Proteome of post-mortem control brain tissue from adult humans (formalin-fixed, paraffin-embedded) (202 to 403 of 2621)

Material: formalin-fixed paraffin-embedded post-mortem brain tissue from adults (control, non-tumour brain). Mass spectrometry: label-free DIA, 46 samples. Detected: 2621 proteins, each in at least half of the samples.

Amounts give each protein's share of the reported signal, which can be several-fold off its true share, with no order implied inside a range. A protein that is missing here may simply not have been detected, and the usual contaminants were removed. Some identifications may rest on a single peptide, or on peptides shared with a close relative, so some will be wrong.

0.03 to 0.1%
- A2M, Alpha-2-macroglobulin
- ABAT, 4-aminobutyrate aminotransferase, mitochondrial
- ACAT1, Acetyl-CoA acetyltransferase, mitochondrial
- ACTN1, Alpha-actinin-1
- ACYP2, Acylphosphatase-2
- ADD1, Alpha-adducin
- ADD2, Beta-adducin
- AHNAK2, Protein AHNAK2
- AK3, GTP:AMP phosphotransferase AK3, mitochondrial
- AKR1B1, Aldo-keto reductase family 1 member B1
- AKR7A2, Aflatoxin B1 aldehyde reductase member 2
- ALDH4A1, Delta-1-pyrroline-5-carboxylate dehydrogenase, mitochondrial
- ALDH5A1, Succinate-semialdehyde dehydrogenase, mitochondrial
- ALDH9A1, 4-trimethylaminobutyraldehyde dehydrogenase
- AMPH, Amphiphysin
- ANK2, Ankyrin-2
- AP2B1, AP-2 complex subunit beta
- APOE, Apolipoprotein E
- ASRGL1, Isoaspartyl peptidase/L-asparaginase
- ATP2B1, Plasma membrane calcium-transporting ATPase 1
- ATP5ME, ATP synthase F(0) complex subunit e, mitochondrial
- ATP5PD, ATP synthase peripheral stalk subunit d, mitochondrial
- ATP6V0D1, V-type proton ATPase subunit d 1
- ATP6V1F, V-type proton ATPase subunit F
- ATP6V1H, V-type proton ATPase subunit H
- BCAS1, Breast carcinoma-amplified sequence 1
- BLVRB, Flavin reductase (NADPH)
- CAMKK1, Calcium/calmodulin-dependent protein kinase kinase 1
- CAND1, Cullin-associated NEDD8-dissociated protein 1
- CAPZB, F-actin-capping protein subunit beta
- CCT3, T-complex protein 1 subunit gamma
- CCT5, T-complex protein 1 subunit epsilon
- CCT8, T-complex protein 1 subunit theta
- CD47, Leukocyte surface antigen CD47
- CD9, CD9 antigen
- CDC37, Hsp90 co-chaperone Cdc37
- CLDN11, Claudin-11
- CNTNAP1, Contactin-associated protein 1
- CORO1A, Coronin-1A
- COX4I1, Cytochrome c oxidase subunit 4 isoform 1, mitochondrial
- COX5B, Cytochrome c oxidase subunit 5B, mitochondrial
- CRMP1, Dihydropyrimidinase-related protein 1
- CSRP1, Cysteine and glycine-rich protein 1
- CST3, Cystatin-C
- CYCS, Cytochrome c
- DBI, Acyl-CoA-binding protein
- DCLK1, Serine/threonine-protein kinase DCLK1
- DCTN2, Dynactin subunit 2
- DLST, Dihydrolipoyllysine-residue succinyltransferase component of 2-oxoglutarate dehydrogenase complex, mitochondrial
- DMTN, Dematin
- DPYSL5, Dihydropyrimidinase-related protein 5
- DSTN, Destrin
- EIF4A2, Eukaryotic initiation factor 4A-II
- ENPP6, Glycerophosphocholine cholinephosphodiesterase ENPP6
- EPDR1, Mammalian ependymin-related protein 1
- ETFB, Electron transfer flavoprotein subunit beta
- FABP7, Fatty acid-binding protein, brain
- FBXO2, F-box only protein 2
- FH, Fumarate hydratase, mitochondrial
- FTL, Ferritin light chain
- FXYD7, FXYD domain-containing ion transport regulator 7
- GAP43, Neuromodulin
- GDI2, Rab GDP dissociation inhibitor beta
- GLIPR2, Golgi-associated plant pathogenesis-related protein 1
- GLUD1, Glutamate dehydrogenase 1, mitochondrial
- GLUL, Glutamine synthetase
- GNAI2, Guanine nucleotide-binding protein G(i) subunit alpha-2
- GNAQ, Guanine nucleotide-binding protein G(q) subunit alpha
- GNG7, Guanine nucleotide-binding protein G(I)/G(S)/G(O) subunit gamma-7
- GPD1, Glycerol-3-phosphate dehydrogenase [NAD(+)], cytoplasmic
- GSS, Glutathione synthetase
- H1-5, Histone H1.5
- HADHB, Trifunctional enzyme subunit beta, mitochondrial
- HEBP1, Heme-binding protein 1
- HEPACAM, Hepatic and glial cell adhesion molecule
- HNRNPC, Heterogeneous nuclear ribonucleoproteins C1/C2
- HNRNPK, Heterogeneous nuclear ribonucleoprotein K
- HPRT1, Hypoxanthine-guanine phosphoribosyltransferase
- HSP90B1, Endoplasmin
- HSPA4, Heat shock 70 kDa protein 4
- HSPB1, Heat shock protein beta-1
- IDH3A, Isocitrate dehydrogenase [NAD] subunit alpha, mitochondrial
- IMMT, MICOS complex subunit MIC60
- IMPA1, Inositol monophosphatase 1
- JAM3, Junctional adhesion molecule C
- KBTBD11, Kelch repeat and BTB domain-containing protein 11
- KPNB1, Importin subunit beta-1
- L1CAM, Neural cell adhesion molecule L1
- LAMP1, Lysosome-associated membrane glycoprotein 1
- LANCL1, Glutathione S-transferase LANCL1
- LGALS1, Galectin-1
- LMNA, Prelamin-A/C
- MAPRE3, Microtubule-associated protein RP/EB family member 3
- MARCKS, Myristoylated alanine-rich C-kinase substrate
- MOBP, Myelin-associated oligodendrocyte basic protein
- MPI, Mannose-6-phosphate isomerase
- MYH14, Myosin-14
- NCDN, Neurochondrin
- NDRG2, Protein NDRG2
- NDUFA13, NADH dehydrogenase [ubiquinone] 1 alpha subcomplex subunit 13
- NDUFA2, NADH dehydrogenase [ubiquinone] 1 alpha subcomplex subunit 2
- NDUFB10, NADH dehydrogenase [ubiquinone] 1 beta subcomplex subunit 10
- NDUFB11, NADH dehydrogenase [ubiquinone] 1 beta subcomplex subunit 11, mitochondrial
- NDUFB4, NADH dehydrogenase [ubiquinone] 1 beta subcomplex subunit 4
- NDUFS3, NADH dehydrogenase [ubiquinone] iron-sulfur protein 3, mitochondrial
- NDUFV2, NADH dehydrogenase [ubiquinone] flavoprotein 2, mitochondrial
- NIPSNAP1, Protein NipSnap homolog 1
- NPEPPS, Puromycin-sensitive aminopeptidase
- NPTN, Neuroplastin
- OPCML, Opioid-binding protein/cell adhesion molecule
- OTUB1, Ubiquitin thioesterase OTUB1
- P2RX7, P2X purinoceptor 7
- PC, Pyruvate carboxylase, mitochondrial
- PCBP1, Poly(rC)-binding protein 1
- PCP4, Calmodulin regulator protein PCP4
- PDHB, Pyruvate dehydrogenase E1 component subunit beta, mitochondrial
- PDXK, Pyridoxal kinase
- PDXP, Chronophin
- PFN1, Profilin-1
- PGAM1, Phosphoglycerate mutase 1
- PGLS, 6-phosphogluconolactonase
- PGM1, Phosphoglucomutase-1
- PHB2, Prohibitin-2
- PIP4K2A, Phosphatidylinositol 5-phosphate 4-kinase type-2 alpha
- PMP2, Myelin P2 protein
- PPA1, Inorganic pyrophosphatase
- PPP2R1A, Serine/threonine-protein phosphatase 2A 65 kDa regulatory subunit A alpha isoform
- PPP4C, Serine/threonine-protein phosphatase 4 catalytic subunit
- PRDX3, Thioredoxin-dependent peroxide reductase, mitochondrial
- PRNP
- PSAT1, Phosphoserine aminotransferase
- PSMA4, Proteasome subunit alpha type-4
- PSMB6, Proteasome subunit beta type-6
- PTGDS, Prostaglandin-H2 D-isomerase
- PTPN11, Tyrosine-protein phosphatase non-receptor type 11
- PYGB, Glycogen phosphorylase, brain form
- RAB3A, Ras-related protein Rab-3A
- RAB5B, Ras-related protein Rab-5B
- RAB6A, Ras-related protein Rab-6A
- RAP1GDS1, Rap1 GTPase-GDP dissociation stimulator 1
- RIDA, 2-iminobutanoate/2-iminopropanoate deaminase
- RNH1, Ribonuclease inhibitor
- RPH3A, Rabphilin-3A
- RPL15, Large ribosomal subunit protein eL15
- RPL8, Large ribosomal subunit protein uL2
- RPS14, Small ribosomal subunit protein uS11
- RPS18, Small ribosomal subunit protein uS13
- RPS25, Small ribosomal subunit protein eS25
- RTN1, Reticulon-1
- SCRN1, Secernin-1
- SDHA, Succinate dehydrogenase [ubiquinone] flavoprotein subunit, mitochondrial
- SELENBP1, Methanethiol oxidase
- SEPTIN11, Septin-11
- SEPTIN2, Septin-2
- SEPTIN4, Septin-4
- SEPTIN5, Septin-5
- SEPTIN8, Septin-8
- SFXN1, Sideroflexin-1
- SLC1A2, Excitatory amino acid transporter 2
- SMARCB1, SWI/SNF-related matrix-associated actin-dependent regulator of chromatin subfamily B member 1
- SNAP91, Clathrin coat assembly protein AP180
- SNCA, Alpha-synuclein
- SRSF3, Serine/arginine-rich splicing factor 3
- STOM, Stomatin
- SV2A, Synaptic vesicle glycoprotein 2A
- SYNJ1, Synaptojanin-1
- SYT1, Synaptotagmin-1
- TBCB, Tubulin-folding cofactor B
- TCP1, T-complex protein 1 subunit alpha
- THY1, Thy-1 membrane glycoprotein
- UBA1, Ubiquitin-like modifier-activating enzyme 1
- UQCRC2, Cytochrome b-c1 complex subunit 2, mitochondrial
- VAT1, Synaptic vesicle membrane protein VAT-1 homolog
- VCP, Transitional endoplasmic reticulum ATPase
- VDAC2, Non-selective voltage-gated ion channel VDAC2
- VGF, Neurosecretory protein VGF
- VSNL1, Visinin-like protein 1
- WBP2, WW domain-binding protein 2

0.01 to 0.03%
- AARS1, Alanine--tRNA ligase, cytoplasmic
- ACP1, Low molecular weight phosphotyrosine protein phosphatase
- ACTN4, Alpha-actinin-4
- ATP2A2, Sarcoplasmic/endoplasmic reticulum calcium ATPase 2
- CFL1, Cofilin-1
- CTSD, Cathepsin D
- DCTN1, Dynactin subunit 1
- DES, Desmin
- DNAJB2, DnaJ homolog subfamily B member 2
- HAGH, Hydroxyacylglutathione hydrolase, mitochondrial
- HAPLN1, Hyaluronan and proteoglycan link protein 1
- HP, Haptoglobin
- ICAM5, Intercellular adhesion molecule 5
- MYO5A, Unconventional myosin-Va
- NAPB, Beta-soluble NSF attachment protein
- NDUFA10, NADH dehydrogenase [ubiquinone] 1 alpha subcomplex subunit 10, mitochondrial
- PFKP, ATP-dependent 6-phosphofructokinase, platelet type
- PLEKHB1, Pleckstrin homology domain-containing family B member 1
- RAB5C, Ras-related protein Rab-5C
- RALA, Ras-related protein Ral-A
- RPL13, Large ribosomal subunit protein eL13
- SCARB2, Lysosome membrane protein 2
- SYNGR1, Synaptogyrin-1
- VPS35, Vacuolar protein sorting-associated protein 35